Zea mays Nucleoside diphosphate kinase (ZEAMMB73_Zm00001d009774) [C0PBY7]

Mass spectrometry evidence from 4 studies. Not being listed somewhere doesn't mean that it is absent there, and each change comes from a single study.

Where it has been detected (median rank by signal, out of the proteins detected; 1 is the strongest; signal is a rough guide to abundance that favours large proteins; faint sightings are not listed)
  leaf: #260 of 1500 (1 study)

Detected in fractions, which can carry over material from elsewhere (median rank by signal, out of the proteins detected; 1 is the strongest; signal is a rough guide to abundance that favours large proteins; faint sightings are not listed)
  root, soluble fraction: #220 of 1100 (1 study)
  leaf, depleted of abundant proteins: #580 of 2100 (1 study)

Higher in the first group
  SLB-resistant line L66 vs susceptible line L51, 4 days after B. maydis inoculation, in leaves of popcorn (Zea mays) inbred plants at V4 stage inoculated with Bipolaris maydis: 22× (n=3)

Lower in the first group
  drought (10 days) vs well-watered, in inbred B73, in RuBisCO-depleted leaf extracts of maize inbred B73: 2× (n=3)